# Negative-mode lipid profile of the pons in 3-week-old C57BL/6NCrl mice (rows 1–165 of 331)

The pons, a brainstem region dense in myelinated fibre tracts, was dissected from PBS-perfused male and female C57BL/6NCrl mice at 3 weeks of age. Lipids from a methanol/MTBE extraction were measured by reversed-phase LC-MS in negative ion mode.

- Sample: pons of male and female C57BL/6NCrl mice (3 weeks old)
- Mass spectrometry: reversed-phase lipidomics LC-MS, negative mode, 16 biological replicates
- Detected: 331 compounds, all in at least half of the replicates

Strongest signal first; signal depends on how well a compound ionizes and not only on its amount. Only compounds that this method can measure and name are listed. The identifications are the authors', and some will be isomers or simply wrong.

FA 18:0; GlcCer 18:1;O2/24:1; PE 18:0_22:6; Arachidonic acid; PI 18:0_20:4; PE P-34:1 or PE O-34:2; Cer 36:1;O2; PE P-36:1 or PE O-36:2.
PE 18:0_20:4; PE P-36:2 or PE O-36:3; PE P-40:6 or PE O-40:7; PE O-36:3 or PE P-36:2; PC 34:1; Cer 42:2;O2; PS 18:0_22:6; PE O-38:2 or PE P-38:1.
GlcCer 18:1;O2/22:0; PE O-38:6 or PE P-38:5; PS 18:0_18:1; PE 18:1_18:1; PE P-38:4 or PE O-38:5; PI 16:0_18:1; PE 18:0_18:1; PE O-38:5 or PE P-38:4.
Docosahexaenoic acid; PE O-38:3 or PE P-38:2; PE 18:0_22:4; PE 18:1_20:4; PE 16:0_18:1; Cer 38:1;O2; PE O-40:6 or PE P-40:5; PI 16:0_20:4.
PS 18:1_18:1; PE O-40:8 or PE P-40:7; PE O-36:5 or PE P-36:4; PC 38:6; SM 42:2;O2; PS 18:0_20:4; PI 18:1_20:4; FA 20:1.
PE 18:1_22:6; PG 16:0_18:1; PC O-34:2; PC 36:2; PE 18:1_20:1; PI 18:0_22:6; PE O-40:2 or PE P-40:1; PC 36:4.
PE 18:0_20:1; PE O-40:3 or PE P-40:2; PE O-38:1 or PE P-38:0; PE P-38:3 or PE O-38:4; PI 16:0_16:1; PI 14:0_16:0; FA 24:0; PI 16:0_22:6.
PE 18:0_20:2; PI 18:0_22:4; PE O-18:0_20:4; Cer 42:1;O2; PS 18:0_20:1; PS 22:4_22:6; PC 38:4; PE 18:1_22:4.
PE O-18:0_20:1; PE O-36:1 or PE P-36:0; FA 22:4; PE O-34:3 or PE P-34:2; PE O-18:0_18:1; PE O-34:1 or PE P-34:0; Nervonic acid; PS 18:0_20:3.
GlcCer 38:1;O2; Behenic acid; PI 18:0_18:1; PC 34:2; PG 16:0_16:0; PS 22:6_22:6; Dihomo-gamma-linolenic acid; Arachidic acid.
PE 18:0_22:5; PE O-16:0_18:1; FA 18:2; PC O-34:1; PE 16:0_22:4; Linoleic acid; PE O-16:0_20:4; Erucic acid.
PE P-40:5 or PE O-40:6; PE O-36:2 or PE P-36:1; PS 22:0_18:1; PC 38:2; PS 16:0_18:1; PE O-40:7 or PE P-40:6; PS 18:1_20:1; PI 16:0_18:2.
PE 20:3_20:4; Palmitoleic acid; PE O-39:7 or PE P-39:6; SM 38:1;O2; OxPS 18:0_20:5+3O; PE 20:1_20:4; PA 16:0_18:1; PE O-40:4 or PE P-40:3.
GlcCer 41:1;O2; SM 40:1;O2; Cer 40:2;O2; PE O-42:6 or PE P-42:5; PE O-42:7 or PE P-42:6; Margaric acid; PE O-18:0_22:4; PE O-42:5 or PE P-42:4.
PE O-32:1 or PE P-32:0; PE 24:0_18:1; PS 18:0_22:5; PE O-40:5 or PE P-40:4; FA 26:1; PI 16:0_20:1; FA 9:0; PE O-18:0_20:0.
Cer 40:0;O2; PE O-42:3 or PE P-42:2; FA 20:2; PE 22:6_24:6; LPC 18:0; PE O-32:2 or PE P-32:1; PE P-40:4 or PE O-40:5; PE 18:1_22:1.
Cer 34:1;O2; OxPE 18:1_20:3+1O; Pentadecylic acid; PE O-18:0_22:1; PG 18:0_20:4; PE O-35:2 or PE P-35:1; PG 22:6_22:6; PS 18:1_22:1.
PI 16:0_16:0; Capric acid; PG 18:0_18:1; PE O-42:2 or PE P-42:1; PE O-38:4 or PE P-38:3; PS 24:0_18:1; PE O-16:0_20:0; PE O-40:1 or PE P-40:0.
PE 18:0_22:1; PE 18:1_20:2 or PE 20:1_18:2; SM 36:2;O2; Cerotic acid; PE O-38:7 or PE P-38:6; PE O-16:0_22:4; PE O-40:9 or PE P-40:8; PC 38:3.
PE 18:2_20:4; PG 18:0_22:6; LPE 22:6; PS 18:1_20:3; PS 15:1_18:1; PI 14:0_14:0; GlcCer 34:2;O2; PS 40:7.
PS 18:1_24:1; PI 18:1_22:6; PI 18:0_18:2; PE O-37:2 or PE P-37:1; PE O-36:4 or PE P-36:3.

Hexosylceramide 18:1;O2/24:1 is among the strongest signals. In brain this is mostly galactosylceramide, a major myelin lipid. Plasmalogen PE and very-long-chain ceramides such as Cer 42:2;O2 are also prominent, as expected for white-matter-rich tissue.